## Homo sapiens NAD-dependent protein deacylase sirtuin-5, mitochondrial (SIRT5) (entries 1 to 242 of 485)

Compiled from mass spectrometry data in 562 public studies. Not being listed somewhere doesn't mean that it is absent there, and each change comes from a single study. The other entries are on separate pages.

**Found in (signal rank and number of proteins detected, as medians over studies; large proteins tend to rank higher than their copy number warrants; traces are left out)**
left atrium; #720 of 5300 (1 study)
right atrium; #750 of 5200 (2 studies, 720 to 780)
left ventricle; #980 of 5000 (5 studies, 560 to 1700)
soleus muscle; #950 of 4700 (2 studies, 570 to 1300)
myocardium; #820 of 2800 (1 study)
primary hepatocytes; #1200 of 5400 (2 studies, 1100 to 1200)
heart; #1100 of 4200 (3 studies, 810 to 1300)
2-cell embryo; #1300 of 6100 (1 study)
type 2 skeletal muscle fibers; #730 of 1900 (1 study)
type 1 skeletal muscle fibers; #740 of 1900 (1 study)
germinal vesicle oocytes; #1300 of 6000 (1 study)
right ventricle myocardium; #880 of 2600 (1 study)
interventricular septum; #1300 of 5400 (1 study)
right atrial appendage; #1100 of 3900 (1 study)
brainstem; #1100 of 4000 (1 study)
heart left ventricle; #1000 of 3100 (5 studies, 880 to 1400)
skeletal muscle; #1000 of 2700 (11 studies, middle half 790 to 1300)
left ventricle myocardium; #1000 of 2700 (2 studies, 860 to 1200)
nasal epithelium ALI culture; #1400 of 4300 (1 study)
substantia nigra; #1500 of 5000 (2 studies, 1300 to 1700)
nasal epithelium ALI culture (Homo sapiens with Severe acute respiratory syndrome coronavirus 2); #1400 of 4300 (1 study)
HPAC cells; #1700 of 6100 (1 study)
H1299 cells; #1900 of 7300 (3 studies, 1900 to 3000)
oocytes; #1000 of 1900 (1 study)
LPS141 cells; #1900 of 6600 (1 study)
frontal cortex; #1500 of 4100 (3 studies, 1100 to 2200)
pancreatic cancer cells; #2000 of 7000 (2 studies, 400 to 3500)
mammary xenograft tumor (Homo sapiens with Mus musculus); #2200 of 8100 (1 study)
entorhinal cortex; #1700 of 4800 (1 study)
CA1 region of hippocampus; #1800 of 5300 (1 study)
sensorimotor cortex; #1400 of 3200 (1 study)
liver; #1700 of 4800 (17 studies, middle half 1400 to 1900)
skeletal muscle fibers; #1200 of 2200 (5 studies, 920 to 1600)
NCI-H2030 cells; #2000 of 6200 (1 study)
perirhinal cortex; #1800 of 4900 (1 study)
neutrophils; #1600 of 3900 (2 studies, 1100 to 2100)
hippocampus; #1700 of 4200 (3 studies, 1600 to 2000)
HCC1937 cells; #1600 of 4100 (1 study)
liver metastasis; #2200 of 7000 (1 study)
hepatocytes; #1600 of 3500 (7 studies, 1200 to 2000)
prostate cancer organoids; #2200 of 7100 (1 study)
hepatocyte spheroids; #1600 of 3400 (2 studies, 1300 to 1900)
middle temporal gyrus; #1600 of 3200 (1 study)
motor cortex; #1500 of 3000 (1 study)
tumor pericytes; #2100 of 5600 (1 study)
imBMEP-A cells; #1700 of 3500 (1 study)
B cells; #2000 of 4900 (2 studies, 1200 to 2800)
pancreatic cancer cell lines; #1700 of 3500 (1 study)
left atrial appendage; #1300 of 2200 (1 study)
blastocyst; #2200 of 5800 (1 study)
cardiac organoids; #2100 of 5200 (2 studies)
colorectal adenoma; #2100 of 5200 (2 studies, 1700 to 2500)
LS180 cells; #3000 of 11000 (1 study)
thyroid; #1400 of 2200 (1 study)
jejunal enterocytes; #2300 of 6200 (1 study)
NCI-H1975 cells; #2600 of 7900 (1 study)
tumor; #2300 of 6200 (1 study)
temporal cortex; #2100 of 4800 (2 studies, 1600 to 2500)
cultured adipocytes; #2300 of 6000 (1 study)
mobilized peripheral blood CD34+ cells; #2800 of 8300 (1 study)
Kasumi-1 cells; #2000 of 4200 (1 study)
cerebral cortex; #2300 of 5500 (5 studies, 1800 to 2700)
LNCaP cells; #2500 of 6400 (4 studies, 1200 to 3900)
kidney tubules; #2200 of 5000 (1 study)
Panc 10.05 cells; #2300 of 5500 (1 study)
premotor cortex; #1900 of 3700 (1 study)
parietal cortex; #1900 of 3700 (1 study)
LP-1 cells; #2900 of 8100 (1 study)
UPMM2 cells; #1700 of 3000 (1 study)
H441 cells; #2800 of 7700 (2 studies, 2500 to 3100)
HepAD38 cells; #2200 of 4400 (1 study)
MEG-01 cells; #2800 of 7300 (2 studies, 2300 to 3200)
SK-MEL-2 cells; #2700 of 6600 (1 study)
cerebral organoids; #2800 of 7200 (4 studies, 1400 to 4300)
Hep3B2.1-7 cells; #2700 of 6600 (1 study)
HepG2 cells; #2800 of 7000 (16 studies, middle half 2400 to 3100)
retinal pigment epithelium; #2800 of 7100 (1 study)
urinary bladder; #2300 of 4600 (1 study)
kidney cortex; #2300 of 4600 (2 studies, 2000 to 2600)
telencephalic organoids; #2600 of 5900 (1 study)
prefrontal cortex; #3100 of 8500 (1 study)
white matter; #2800 of 6900 (1 study)
articular chondrocytes; #2900 of 7200 (1 study)
leukemic stem/progenitor cells; #3000 of 7800 (1 study)
temporal lobe; #2100 of 3800 (1 study)
UPMM3 cells; #1900 of 3200 (1 study)
kidney tubulointerstitium; #2800 of 6800 (1 study)
endometrium; #2100 of 4000 (1 study)
NCI-H660 cells; #3300 of 9500 (1 study)
cancer cell lines; #2900 of 6900 (2 studies, 1900 to 3800)
chronic lymphocytic leukemia cells; #2100 of 3600 (2 studies)
jejunal mucosa; #2800 of 6400 (1 study)
DAOY cells; #2900 of 7000 (1 study)
colon organoids; #3000 of 7500 (1 study)
olfactory bulb; #2000 of 3300 (1 study)
ovarian tumor; #3000 of 7300 (3 studies, 2800 to 3600)
jejunal enteroids; #2900 of 6700 (1 study)
CD34+ hematopoietic stem/progenitor cells; #2900 of 7000 (1 study)
occipital cortex; #2200 of 3800 (1 study)
OECM-1 cells; #2900 of 6700 (1 study)
MCF7-TR cells; #2000 of 3100 (1 study)
MDA-MB-468 cells; #2900 of 6700 (3 studies, 2300 to 4300)
proximal tubular epithelial cells; #2800 of 6400 (1 study)
kidney organoids; #2200 of 3800 (2 studies)
adrenal gland; #3000 of 6900 (2 studies, 1900 to 4000)
tonsil; #2500 of 5000 (1 study)
cerebellum; #2200 of 3700 (3 studies, 1900 to 2500)
HEK293 Flp-In cells; #3300 of 8400 (1 study)
occipital artery; #2300 of 4200 (1 study)
peripheral blood leukocytes; #2300 of 4100 (1 study)
kidney; #2400 of 4200 (4 studies, 2100 to 3000)
pheochromocytoma cells; #2200 of 3600 (1 study)
prostate tumor orthograft (Homo sapiens with Mus musculus); #2000 of 3000 (1 study)
PSN1 cells; #3400 of 8900 (1 study)
22Rv1 cells; #2800 of 6000 (3 studies, 1700 to 3400)
colorectal cancer organoids; #2900 of 6400 (1 study)
ABC-1 cells; #2100 of 3300 (1 study)
memory T cells; #2800 of 5500 (1 study)
brain; #2600 of 4700 (5 studies, 1800 to 3100)
HGEK-16 gingival keratinocytes (Homo sapiens with Aggregatibacter aphrophilus with Aggregatibacter actinomycetemcomitans); #2200 of 3300 (1 study)
MD55A3 cells; #3300 of 7700 (1 study)
Caco-2 cells; #2900 of 6000 (4 studies, 2200 to 4800)
iPSC-derived cortical neurons; #2600 of 4600 (1 study)
A549 cells (Homo sapiens with Simian adenovirus Y25 with Severe acute respiratory syndrome coronavirus 2); #3000 of 6400 (1 study)
HMC3 cells; #3400 of 8100 (2 studies, 2800 to 4000)
BT-474 cells; #3400 of 8000 (2 studies, 3100 to 3700)
patient-derived tumoroids; #3100 of 6600 (1 study)
H460 cells; #3100 of 6500 (1 study)
transplanted colon organoids; #2600 of 4700 (1 study)
iPSC-derived midbrain dopaminergic neurons; #3100 of 6800 (2 studies, 3000 to 3200)
HFFF2 cells; #3100 of 6700 (1 study)
AML cells; #3000 of 6000 (3 studies, 1400 to 4100)
prostate cancer cells; #3800 of 9600 (1 study)
MOLT-4 cells; #2700 of 5000 (1 study)
lymphoma cell lines; #3700 of 9100 (1 study)
HFFF-TERT fibroblasts (Homo sapiens with Human betaherpesvirus 5); #3400 of 7800 (1 study)
choroid plexus organoids; #3100 of 6300 (1 study)
iPSC-derived macrophages; #3700 of 9100 (1 study)
sperm; #2700 of 5000 (3 studies, 2700 to 3400)
differentiated neurons; #2200 of 3200 (1 study)
HEK293A cells; #2600 of 4400 (1 study)
KG-1 cells; #3000 of 6000 (1 study)
induced pluripotent stem cells; #3500 of 7800 (11 studies, middle half 3300 to 3900)
mammary epithelial and breast cancer cell lines; #2600 of 4300 (1 study)
honeycomb cyst airway; #2300 of 3500 (1 study)
colon cancer cells; #3100 of 6100 (1 study)
subcutaneous adipose tissue; #2700 of 4800 (2 studies, 2300 to 3100)
SK-N-BE(2) cells; #3200 of 6600 (2 studies, 2700 to 3700)
craniopharyngioma; #2400 of 3600 (1 study)
blood neutrophils; #2600 of 4200 (4 studies, 790 to 3000)
skeletal muscle myotubes; #2300 of 3300 (1 study)
neural stem cells; #3600 of 8400 (2 studies, 2600 to 4700)
vertebra bone marrow; #2900 of 5400 (1 study)
KURAMOCHI cells; #2800 of 5100 (1 study)
glioblastoma; #3600 of 8300 (2 studies, 3600 to 3700)
PNT1A cells; #2900 of 5300 (1 study)
MDA-MB-415 cells; #2500 of 4000 (1 study)
MDA-MB-231 cells; #3900 of 9300 (5 studies, 2900 to 5300)
VL-17A cells; #3200 of 6100 (1 study)
liver spheroids; #3100 of 5900 (1 study)
naive T cells; #3000 of 5400 (1 study)
SW1463 cells; #3800 of 8600 (1 study)
LGG275 astrocytoma cells; #3000 of 5300 (1 study)
HK-2 cells; #2800 of 4600 (2 studies, 2700 to 2900)
enteroids; #3300 of 6300 (1 study)
OPM-2 cells; #3700 of 8100 (1 study)
diffuse intrinsic pontine glioma cells; #2500 of 3800 (1 study)
CD4+CCR6+ T cells; #2900 of 5000 (1 study)
A2780 cells; #3600 of 7600 (2 studies, 3500 to 3700)
hippocampal graft (Homo sapiens with Mus musculus); #3600 of 7600 (1 study)
GP2d cells; #3400 of 6700 (1 study)
SK-OV-3 cells; #2900 of 4800 (3 studies, 2200 to 3200)
DKFZ-BT40 cells; #3100 of 5600 (1 study)
MEL202 R625G-DEG cells; #3700 of 7900 (1 study)
EGI-1 cells; #3200 of 5800 (1 study)
brain organoids (Homo sapiens with Oropouche virus); #3000 of 5200 (1 study)
A-498 cells; #3600 of 7400 (1 study)
MCF7 and T47D cells; #3600 of 7400 (1 study)
SNU-423 cells; #3400 of 6600 (1 study)
MCF-7 cells; #3400 of 6400 (9 studies, middle half 2300 to 3900)
SK-MEL-28 cells; #4400 of 11000 (1 study)
pancreatic islets; #3200 of 5800 (2 studies, 1800 to 4600)
BE(2)-C cells; #3600 of 7400 (1 study)
HaCaT cells; #3400 of 6600 (5 studies, 1300 to 4100)
HaCaT cells (Homo sapiens with Human alphaherpesvirus 1); #3400 of 6600 (1 study)
HFFF2 cells (Homo sapiens with Human betaherpesvirus 5); #3500 of 6800 (1 study)
T-REx-293 cells; #3600 of 7100 (2 studies, 3400 to 3700)
MM.1S cells; #3600 of 7000 (3 studies, 3400 to 5100)
AsPC-1 cells; #3100 of 5300 (2 studies, 2400 to 3800)
HD-MB03 cells; #2800 of 4300 (2 studies, 2100 to 3500)
colon mucosa; #3000 of 4900 (1 study)
skin tumor; #3400 of 6500 (1 study)
umbilical vein endothelial cells; #3400 of 6200 (2 studies, 3100 to 3600)
microglia; #3600 of 7200 (1 study)
SCC13 cells; #2800 of 4400 (1 study)
stem cell-derived cardiomyocyte aggregates; #2700 of 4000 (1 study)
cortical organoids; #3400 of 6100 (1 study)
GSC456 glioblastoma stem cells; #3600 of 7000 (1 study)
bronchoalveolar lavage fluid; #2900 of 4600 (1 study)
iPSC-derived myoblasts; #3300 of 5700 (1 study)
BT40 cells; #3000 of 4600 (1 study)
SUM159PT cells; #3700 of 7200 (1 study)
HCT116 cells; #3700 of 7300 (12 studies, middle half 3400 to 4000)
PANC-1 cells; #3900 of 7800 (3 studies, 3900 to 5000)
NCI-H929 cells; #4100 of 8500 (1 study)
pancreatic neuroendocrine neoplasm; #3700 of 7000 (1 study)
colorectal tumor; #4400 of 10000 (1 study)
OE33 cells; #3300 of 5500 (1 study)
limbal epithelial stem cells; #2800 of 4100 (1 study)
high-grade glioma; #3000 of 4600 (1 study)
embryoid bodies; #3800 of 7200 (1 study)
K562 cells; #3700 of 7100 (12 studies, middle half 3500 to 4000)
brain microvascular endothelial cells; #3200 of 5300 (3 studies, 2700 to 4900)
lung tumor; #3600 of 6600 (3 studies, 3200 to 4500)
LS1034 cells; #4000 of 7900 (1 study)
intestinal organoid monolayers (Homo sapiens with microbial community); #3600 of 6300 (1 study)
dermal microvascular endothelial cells; #3700 of 6700 (2 studies, 3200 to 4100)
granulosa cells; #3200 of 5200 (2 studies)
metastatic pancreatic ductal adenocarcinoma tumor; #3700 of 7000 (1 study)
renal proximal tubular epithelial cells; #3900 of 7500 (1 study)
exocrine pancreas; #3400 of 5800 (2 studies, 2700 to 4100)
temporal artery; #2900 of 4200 (1 study)
WaGa cells (Homo sapiens with Merkel cell polyomavirus); #2900 of 4200 (1 study)
A375 cells; #4300 of 9000 (1 study)
KYSE-270 cells; #4100 of 8300 (1 study)
iPSC-derived cardiomyocytes; #3700 of 6500 (3 studies, 2600 to 4400)
embryonic stem cells; #4100 of 8100 (4 studies, 3500 to 4700)
RC-K8 cells; #4000 of 7800 (1 study)
lentoid bodies; #4200 of 8700 (1 study)
THP-1 macrophages; #3400 of 5600 (1 study)
aortic smooth muscle cells; #3300 of 5300 (1 study)
KMS-34 cells; #3100 of 4700 (1 study)
Jurkat cells; #4000 of 7500 (8 studies, middle half 2600 to 4200)
iPSC-derived astrocytes; #3800 of 6900 (3 studies, 3200 to 4300)
OCI-Ly1 cells; #4100 of 7900 (1 study)
HEK293T cells; #3800 of 7100 (15 studies, middle half 3000 to 4700)
bone marrow plasma cells; #3200 of 4900 (2 studies, 2600 to 3900)
SKOV3-IP1 cells; #3600 of 6300 (1 study)
A549 cells (Homo sapiens with Severe acute respiratory syndrome coronavirus 2); #3400 of 5500 (2 studies, 2400 to 4400)
T cells; #3000 of 4400 (1 study)
Calu-3 cells; #4000 of 7400 (2 studies, 3200 to 4700)
anterior lens capsule; #3400 of 5500 (1 study)